Title: Homo sapiens Chromobox protein homolog 7 (CBX7)

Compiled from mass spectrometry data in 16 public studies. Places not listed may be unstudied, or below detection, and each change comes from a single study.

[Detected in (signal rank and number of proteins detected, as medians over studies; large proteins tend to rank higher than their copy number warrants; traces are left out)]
* nasal mucosa — rank 2500 of 4000 (1 study)
* memory T cells — rank 3800 of 5500 (1 study)
* articular chondrocytes — rank 4400 of 7200 (1 study)
* HCT116 cells — rank 5500 of 8300 (1 study)
* NCI-H660 cells — rank 6600 of 9500 (1 study)

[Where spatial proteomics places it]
* nucleus — NCI-H1568 cells

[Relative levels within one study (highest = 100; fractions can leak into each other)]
* HCC70 cells 100, HCC1569 cells 93, BT-549 cells 79, MCF7 cells 66, down to SK-BR-3 cells 33
* HCC1143 cells 100, T47D cells 56, BT-20 cells 53, SUM149PT cells 43, down to CAL-51 cells 26
* SUM185PE cells 100, HCC1599 cells 74, HCC1937 cells 74, BT-549 cells 72, down to HCC2157 cells 46
* TALL-104 cells 100, CCRF-SB cells 88, COG-LL-356h cells 73, COG-LL-355h cells 70, down to SUP-B15 cells 27

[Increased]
* human A431 epidermoid carcinoma cells | gefitinib (48 h) vs untreated, both with control siRNA | 1.4x (n=3)
* cultured human cells (FamC set) | Torin vs DMSO | 1.6x (n=4)

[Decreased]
* primary B cells isolated from human peripheral blood and cultured | EBV infection (2 days) vs uninfected | 4.8x (n=3)
* primary B cells isolated from human peripheral blood and cultured | EBV infection (4 days) vs uninfected | 15x (n=3)
* primary B cells isolated from human peripheral blood and cultured | EBV infection (7 days) vs uninfected | 20x (n=3)
* primary B cells isolated from human peripheral blood and cultured | EBV infection (14 days) vs uninfected | 18x (n=3)
* primary B cells isolated from human peripheral blood and cultured | EBV infection (28 days) vs uninfected | 16x (n=3)
* human HCT116 cells with auxin-inducible degron-tagged UPF1 | auxin-induced UPF1 depletion (24 h) vs DMSO | 1.7x (n=4)
* IL-2 expanded human MAIT cells isolated from blood and cultured | stimulation (anti-CD3/CD28, IL-12, IL-18, 18 h) vs IL-2 only | 2x (n=4)

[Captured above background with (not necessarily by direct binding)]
* anti-RING1B pull-downs from human fibroblasts vs anti-IgG pull-downs from human fibroblasts | RING1B pull-down vs IgG control, cycling cells | quantified only in Cycling RING1B (n=3)
* anti-RING1B pull-downs from human fibroblasts vs anti-IgG pull-downs from human fibroblasts | RING1B pull-down vs IgG control, quiescent cells | quantified only in Quiescent RING1B (n=3)

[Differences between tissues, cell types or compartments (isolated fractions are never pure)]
* Homo sapiens CD4+ T cells | nucleus vs cytosol, resting cells | 10x higher (n=3)

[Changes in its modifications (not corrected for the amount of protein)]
* S86 phosphorylation (O95931): human ML-1 cells | 10% serum (10 min) vs untreated | 6.9x higher (n=4)